Lupus La protein (SSB) in Homo sapiens [P05455] (entries 1 to 244 of 1224)

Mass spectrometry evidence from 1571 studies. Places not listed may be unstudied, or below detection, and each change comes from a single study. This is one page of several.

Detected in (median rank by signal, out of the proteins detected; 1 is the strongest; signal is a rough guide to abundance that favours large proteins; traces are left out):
• mammary xenograft tumor (Homo sapiens with Mus musculus) [no. 41 of 8100 (1 study)]
• mammary epithelial and breast cancer cell lines [no. 36 of 4300 (1 study)]
• U1 cells (Homo sapiens with Human immunodeficiency virus 1) [no. 49 of 6400 (1 study)]
• KM12L4a cells [no. 49 of 5600 (1 study)]
• RD cells (Homo sapiens with Enterovirus A71) [no. 35 of 2600 (1 study)]
• pericytes (Homo sapiens with Severe acute respiratory syndrome coronavirus 2) [no. 56 of 6500 (1 study)]
• pericytes (Homo sapiens with Human immunodeficiency virus 1 with Severe acute respiratory syndrome coronavirus 2) [no. 57 of 6500 (1 study)]
• MEL202 R625G-DEG cells [no. 76 of 7900 (1 study)]
• HEL92.1.7 cells [no. 66 of 5800 (1 study)]
• NALM-6 cells [no. 89 of 8100 (1 study)]
• SW480 and SW620 cells [no. 62 of 3700 (1 study)]
• embryoid bodies [no. 95 of 7200 (1 study)]
• ME-1 cells [no. 86 of 5800 (1 study)]
• iPSC-derived retinal pigment epithelium [no. 99 of 7600 (1 study)]
• astrocytes (Homo sapiens with Human immunodeficiency virus 1 with Severe acute respiratory syndrome coronavirus 2) [no. 86 of 5600 (1 study)]
• astrocytes (Homo sapiens with Severe acute respiratory syndrome coronavirus 2) [no. 91 of 5600 (1 study)]
• Ewing sarcoma xenograft tumors (Homo sapiens with Mus musculus) [no. 95 of 5600 (1 study)]
• SK-N-SH cells (Homo sapiens with Severe acute respiratory syndrome coronavirus 2) [no. 87 of 4600 (1 study)]
• cancer cell lines [no. 110 of 6900 (2 studies, 99 to 120)]
• Flp-In T-REx 293 cells [no. 120 of 8300 (1 study)]
• HLE-B3 cells [no. 91 of 4600 (1 study)]
• differentiated neural progenitor cells [no. 100 of 5900 (1 study)]
• GP2d cells [no. 120 of 6200 (1 study)]
• AC16 cells (Homo sapiens with Severe acute respiratory syndrome coronavirus 2) [no. 99 of 4400 (1 study)]
• HaCaT cells (Homo sapiens with Human alphaherpesvirus 1) [no. 120 of 5800 (1 study)]
• anterior lens capsule [no. 110 of 5500 (1 study)]
• LM2 cells [no. 130 of 7400 (1 study)]
• Merkel cell carcinoma xenograft tumor (Homo sapiens with Mus musculus) [no. 160 of 11000 (1 study)]
• pericytes [no. 130 of 6500 (1 study)]
• K562 cells [no. 120 of 5900 (24 studies, middle half 90 to 210)]
• iPSC-derived neuronal cells [no. 140 of 7600 (1 study)]
• iPSC-derived neural cells [no. 150 of 8300 (1 study)]
• TIG-3 cells [no. 140 of 6700 (1 study)]
• Huh7 cells (Homo sapiens with SARS coronavirus) [no. 140 of 6500 (1 study)]
• brain organoids (Homo sapiens with Oropouche virus) [no. 120 of 5200 (1 study)]
• 293T cells (Homo sapiens with Severe acute respiratory syndrome coronavirus 2) [no. 160 of 7600 (1 study)]
• osteosarcoma cells [no. 150 of 7100 (1 study)]
• lymphoma cell lines [no. 170 of 9100 (1 study)]
• U-937 cells [no. 130 of 4900 (7 studies, 40 to 160)]
• GSC456 glioblastoma stem cells [no. 150 of 7000 (1 study)]
• MDA-MB-436 cells [no. 75 of 1600 (1 study)]
• A549 cells (Homo sapiens with Simian adenovirus Y25 with Severe acute respiratory syndrome coronavirus 2) [no. 150 of 6400 (1 study)]
• 1BR3-hTERT cells [no. 160 of 7400 (1 study)]
• RPMI-8226 cells [no. 140 of 4900 (3 studies, 85 to 220)]
• ovarian clear cell carcinoma cells [no. 150 of 6100 (1 study)]
• pancreatic cancer cell lines [no. 120 of 3500 (1 study)]
• KMS-34 cells [no. 130 of 4700 (1 study)]
• Caco-2 cells [no. 130 of 4500 (7 studies, 75 to 410)]
• kidney tubular epithelial cells [no. 190 of 9200 (1 study)]
• NCI-H1568 cells [no. 170 of 7200 (1 study)]
• low-grade serous ovarian carcinoma cell lines [no. 150 of 5500 (1 study)]
• Caco-2 cells (Homo sapiens with Severe acute respiratory syndrome coronavirus 2) [no. 140 of 5100 (4 studies, 58 to 250)]
• SNU-C5 cells [no. 180 of 8000 (1 study)]
• SNU-C5 cells (Homo sapiens with Escherichia coli) [no. 190 of 9100 (1 study)]
• SW1463 cells [no. 190 of 8600 (1 study)]
• RD cells [no. 180 of 7700 (2 studies, 100 to 250)]
• PSN1 cells [no. 190 of 8900 (1 study)]
• SET-2 cells [no. 160 of 5900 (1 study)]
• Flp-In 293 cells [no. 180 of 7700 (1 study)]
• MRC-5 cells (Homo sapiens with Simian adenovirus Y25 with Severe acute respiratory syndrome coronavirus 2) [no. 170 of 5900 (1 study)]
• KBM-7 cells [no. 190 of 7500 (1 study)]
• AMO-1 cells [no. 140 of 3900 (2 studies, 130 to 140)]
• cervical squamous cell carcinoma cells [no. 180 of 6300 (1 study)]
• DKFZ-BT40 cells [no. 170 of 5600 (1 study)]
• cortical organoids [no. 150 of 4800 (5 studies, 140 to 660)]
• urothelial tumor cells [no. 140 of 3700 (1 study)]
• urothelial tumoroids [no. 140 of 3800 (1 study)]
• A549-ACE2 cells [no. 170 of 5700 (3 studies, 79 to 510)]
• MCF7 and T47D cells [no. 200 of 7400 (1 study)]
• WM239A cells [no. 200 of 7200 (1 study)]
• SIG-M5 cells [no. 180 of 5800 (1 study)]
• A549-ACE2 cells (Homo sapiens with Severe acute respiratory syndrome coronavirus 2) [no. 180 of 5700 (3 studies, 73 to 480)]
• RS4;11 cells [no. 180 of 5800 (1 study)]
• HEK293 Flp-In cells [no. 220 of 8400 (1 study)]
• 293T cells [no. 170 of 5400 (2 studies, 160 to 180)]
• telencephalic organoids [no. 180 of 5900 (1 study)]
• fibroblasts (Homo sapiens with Human betaherpesvirus 5) [no. 200 of 6900 (1 study)]
• BT-549 cells [no. 180 of 5900 (4 studies, 160 to 620)]
• A673 cells [no. 190 of 5900 (2 studies, 180 to 190)]
• HMy2.C1R cells [no. 210 of 7700 (1 study)]
• NB4 cells [no. 170 of 4900 (2 studies, 160 to 180)]
• cultured cancer cells [no. 220 of 8300 (1 study)]
• HepAD38 cells [no. 160 of 4400 (1 study)]
• luminal progenitor cells [no. 190 of 5800 (1 study)]
• K029A cells [no. 200 of 6600 (1 study)]
• RC-K8 cells [no. 220 of 7800 (1 study)]
• HCA2 fibroblasts [no. 110 of 2000 (1 study)]
• NCI-H929 cells [no. 230 of 8500 (1 study)]
• Huh7 cells (Homo sapiens with Severe acute respiratory syndrome coronavirus 2) [no. 190 of 5900 (2 studies, 53 to 330)]
• PLB-985 cells [no. 190 of 5900 (1 study)]
• EOL-1 cells [no. 190 of 5900 (1 study)]
• NT2 cells [no. 200 of 6100 (2 studies, 180 to 220)]
• induced pluripotent stem cells [no. 210 of 7000 (20 studies, middle half 170 to 240)]
• KG-1a cells [no. 200 of 6000 (1 study)]
• KG-1 cells [no. 200 of 6000 (1 study)]
• SeAx cells [no. 150 of 3500 (1 study)]
• OCI-AML2 cells [no. 190 of 5200 (2 studies, 160 to 210)]
• SEM cells [no. 240 of 8100 (1 study)]
• A549 cells (Homo sapiens with Human adenovirus C serotype 5) [no. 200 of 5600 (1 study)]
• BeWo b30 cells [no. 170 of 4000 (1 study)]
• OV81.2 cells [no. 220 of 7200 (1 study)]
• UPMD2 cells [no. 150 of 3200 (1 study)]
• LS180 cells [no. 280 of 11000 (1 study)]
• imBMEP-A cells [no. 160 of 3500 (1 study)]
• KM12C cells [no. 220 of 6800 (1 study)]
• BJ fibroblasts [no. 130 of 2500 (1 study)]
• MEG-01 cells [no. 230 of 7300 (2 studies, 200 to 260)]
• iPSC-derived cardiac cells [no. 220 of 6800 (1 study)]
• fibroblasts (Homo sapiens with human cytomegalovirus) [no. 220 of 6600 (1 study)]
• Expi293F cells [no. 160 of 3400 (1 study)]
• iPSC-derived endothelial cells [no. 220 of 6700 (1 study)]
• prostate tumor orthograft (Homo sapiens with Mus musculus) [no. 150 of 3000 (1 study)]
• SKM-1 cells [no. 210 of 6000 (1 study)]
• HAP1 cells [no. 230 of 7000 (12 studies, middle half 180 to 340)]
• leukemic stem/progenitor cells [no. 240 of 7800 (1 study)]
• Ramos cells [no. 190 of 4500 (5 studies, 160 to 290)]
• 451Lu cells [no. 180 of 4000 (1 study)]
• pluripotent stem cells [no. 210 of 5600 (1 study)]
• neurons [no. 210 of 5800 (1 study)]
• LUHMES cells [no. 190 of 4700 (2 studies, 91 to 300)]
• OECM-1 cells [no. 230 of 6700 (1 study)]
• valve interstitial cells [no. 250 of 7600 (1 study)]
• LNCaP AI cells [no. 230 of 6700 (1 study)]
• OCI-AML5 cells [no. 220 of 5900 (1 study)]
• SU.86.86 cells [no. 250 of 7900 (1 study)]
• B-ALL cells [no. 120 of 1800 (1 study)]
• neural progenitor cells [no. 180 of 4000 (6 studies, 68 to 470)]
• mobilized peripheral blood CD34+ cells [no. 260 of 8300 (1 study)]
• memory T cells [no. 210 of 5500 (1 study)]
• SW480 cells [no. 230 of 6500 (9 studies, middle half 200 to 380)]
• double-positive cells [no. 220 of 5800 (1 study)]
• SK-MEL-28 cells [no. 240 of 7000 (2 studies, 190 to 290)]
• iPS cells [no. 170 of 3400 (5 studies, 93 to 210)]
• synovial membrane [no. 240 of 7000 (1 study)]
• BxPC-3 cells [no. 170 of 3300 (3 studies, 170 to 290)]
• MM6 cells [no. 220 of 5900 (1 study)]
• iPSC-derived astrocytes (Homo sapiens with JC polyomavirus) [no. 250 of 7600 (1 study)]
• GAMG cells [no. 240 of 7000 (2 studies, 140 to 350)]
• Kasumi-1 cells [no. 200 of 4500 (3 studies, 68 to 200)]
• pancreatic β-like cell spheroids [no. 140 of 2400 (1 study)]
• UT-7 cells [no. 230 of 5900 (1 study)]
• HepG2 cells [no. 230 of 5800 (21 studies, middle half 170 to 340)]
• OCI-AML3 cells [no. 200 of 4300 (3 studies, 110 to 290)]
• metastatic pancreatic ductal adenocarcinoma tumor [no. 250 of 7000 (1 study)]
• KM12SM cells [no. 250 of 6700 (1 study)]
• cerebral organoids [no. 220 of 5400 (9 studies, middle half 140 to 240)]
• NT2-D1 cells [no. 210 of 4800 (1 study)]
• HFFF-TERT fibroblasts (Homo sapiens with Vaccinia virus) [no. 260 of 6900 (2 studies, 190 to 330)]
• HFFF-TERT fibroblasts (Homo sapiens with Human betaherpesvirus 5) [no. 260 of 7000 (2 studies, 240 to 270)]
• Calu-3 cells (Homo sapiens with Severe acute respiratory syndrome coronavirus 2) [no. 260 of 7400 (4 studies, 150 to 540)]
• naive T cells [no. 230 of 5400 (1 study)]
• A2780 cells [no. 240 of 6100 (4 studies, 95 to 420)]
• MIA PaCa-2 cells [no. 220 of 5100 (13 studies, middle half 170 to 300)]
• mesangial cells [no. 260 of 6800 (1 study)]
• HEK293T cells [no. 210 of 4700 (50 studies, middle half 150 to 280)]
• embryonic stem cells [no. 260 of 7100 (6 studies, 38 to 450)]
• A549 cells (Homo sapiens with Influenza A virus) [no. 260 of 7100 (4 studies, 240 to 300)]
• CD4+CCR6+ T cells [no. 220 of 5000 (1 study)]
• HCCLM3 cells [no. 240 of 5800 (1 study)]
• SW620 cells [no. 220 of 5000 (6 studies, 58 to 260)]
• urothelial cells (Homo sapiens with BK polyomavirus) [no. 270 of 7500 (1 study)]
• PL-21 cells [no. 240 of 5700 (1 study)]
• hematopoietic stem cells [no. 190 of 3500 (1 study)]
• trophectoderm-like cells [no. 290 of 8600 (1 study)]
• iPSC-derived cardiomyocyte differentiation culture [no. 210 of 4400 (1 study)]
• giant cell tumor of bone cells [no. 270 of 7000 (1 study)]
• peripheral blood leukocytes [no. 200 of 4100 (1 study)]
• internal thoracic artery endothelial cells [no. 180 of 3000 (1 study)]
• RH36 cells [no. 210 of 4300 (1 study)]
• LS1034 cells [no. 280 of 7900 (1 study)]
• SKOV3-IP1 cells [no. 250 of 6300 (1 study)]
• HFFF-TERT fibroblasts [no. 270 of 6900 (2 studies, 180 to 350)]
• urothelial cells [no. 280 of 7500 (1 study)]
• H460 cells [no. 220 of 4800 (2 studies, 210 to 230)]
• COR-L24 cells [no. 300 of 8500 (1 study)]
• SH-SY5Y cells [no. 270 of 7100 (16 studies, middle half 210 to 410)]
• HEK293 cells [no. 230 of 5300 (54 studies, middle half 150 to 340)]
• SK-N-BE(2) cells (Homo sapiens with Human alphaherpesvirus 3) [no. 240 of 5600 (1 study)]
• Mono-Mac-6 cells [no. 250 of 6000 (1 study)]
• Calu-3 cells [no. 280 of 7400 (2 studies, 200 to 360)]
• AML blasts [no. 250 of 5800 (2 studies, 220 to 280)]
• pluripotent stem cell-derived neurons [no. 210 of 4100 (1 study)]
• neural stem cell spheroids [no. 170 of 2600 (1 study)]
• A549-hACE2 cells [no. 270 of 6700 (1 study)]
• NB1 cells [no. 300 of 8300 (2 studies, 250 to 360)]
• MFM223 and MDA-MB-231 cells [no. 280 of 6900 (1 study)]
• tumor pericytes [no. 250 of 5600 (1 study)]
• Panc 10.05 cells [no. 250 of 5500 (1 study)]
• ventricular zone [no. 170 of 2600 (1 study)]
• ERα-CALUX cells [no. 230 of 4700 (1 study)]
• midbrain organoids [no. 220 of 4400 (2 studies, 170 to 280)]
• OCI cells [no. 180 of 2900 (1 study)]
• HK-2 cells (Homo sapiens with Severe acute respiratory syndrome coronavirus 2) [no. 220 of 4300 (1 study)]
• gastric cancer cell lines [no. 290 of 7500 (1 study)]
• intrahepatic cholangiocarcinoma cell lines [no. 170 of 2700 (1 study)]
• NLF cells [no. 200 of 3600 (1 study)]
• A549 cells [no. 270 of 6200 (33 studies, middle half 190 to 340)]
• SGBS preadipocytes [no. 180 of 2600 (1 study)]
• ACH-3P cells [no. 180 of 2600 (1 study)]
• THP-1 cells (Homo sapiens with Mycobacterium marinum) [no. 190 of 3100 (1 study)]
• A549-hACE2 cells (Homo sapiens with Severe acute respiratory syndrome coronavirus 2) [no. 280 of 6700 (1 study)]
• T-REx-293 cells [no. 290 of 7100 (2 studies, 280 to 300)]
• OKF6/TERT1 cells [no. 220 of 4100 (1 study)]
• AGS cells [no. 250 of 5300 (3 studies, 200 to 600)]
• MV4-11 cells [no. 280 of 6300 (6 studies, 180 to 500)]
• CD34+ bone marrow cells [no. 220 of 4100 (1 study)]
• Huh-7 Lunet cells [no. 180 of 2700 (1 study)]
• Huh1 cells [no. 270 of 5900 (2 studies, 200 to 330)]
• nasal epithelium ALI culture [no. 230 of 4300 (1 study)]
• pancreatic neuroendocrine neoplasm [no. 290 of 7000 (1 study)]
• ML-2 cells [no. 270 of 5800 (1 study)]
• pancreatic duct-like organoids [no. 250 of 5200 (2 studies, 240 to 270)]
• LNCaP cells [no. 250 of 5000 (8 studies, middle half 180 to 390)]
• aortic smooth muscle cells [no. 260 of 5300 (1 study)]
• nasal epithelium ALI culture (Homo sapiens with Severe acute respiratory syndrome coronavirus 2) [no. 230 of 4300 (1 study)]
• RKO cells [no. 260 of 5200 (9 studies, middle half 120 to 330)]
• BT-474 cells [no. 270 of 5800 (4 studies, 88 to 370)]
• NBL-S cells [no. 220 of 3900 (1 study)]
• SK-MEL-239 cells [no. 240 of 4700 (1 study)]
• osteoblasts [no. 300 of 7100 (1 study)]
• testis [no. 270 of 5700 (1 study)]
• colon cancer cells [no. 280 of 6100 (1 study)]
• stem cell-derived cardiomyocyte aggregates [no. 230 of 4000 (1 study)]
• SK-N-BE(2) cells [no. 290 of 6600 (2 studies, 260 to 320)]
• peripheral blood leukemia cells [no. 270 of 5600 (3 studies, 250 to 300)]
• VCaP cells [no. 290 of 6300 (2 studies, 190 to 380)]
• lung microvascular endothelial cells [no. 240 of 4600 (1 study)]
• TEX cells [no. 300 of 6800 (1 study)]
• BT-20 cells [no. 280 of 6000 (2 studies, 160 to 410)]
• OCI-Ly1 cells [no. 320 of 7900 (1 study)]
• 1321N1 cells [no. 380 of 11000 (1 study)]
• SCC13 cells [no. 240 of 4400 (1 study)]
• MNT-1 cells [no. 280 of 5800 (2 studies, 58 to 500)]
• tumor [no. 290 of 6200 (1 study)]
• ovarian tumor [no. 320 of 7300 (3 studies, 240 to 360)]
• brainstem organoids [no. 200 of 3000 (1 study)]
• MM.1S cells [no. 280 of 5600 (8 studies, middle half 230 to 360)]
• LNCaP-abl cells [no. 160 of 1900 (1 study)]
• iPSC-derived myoblasts [no. 280 of 5700 (1 study)]
• pancreatic cancer cells [no. 300 of 6300 (3 studies, 130 to 400)]
• Hs 578T cells [no. 280 of 5600 (2 studies, 210 to 350)]
• LGG275 astrocytoma cells [no. 270 of 5300 (1 study)]
• UM-UC-3 cells [no. 240 of 4100 (2 studies, 210 to 280)]
• WaGa cells (Homo sapiens with Merkel cell polyomavirus) [no. 240 of 4200 (1 study)]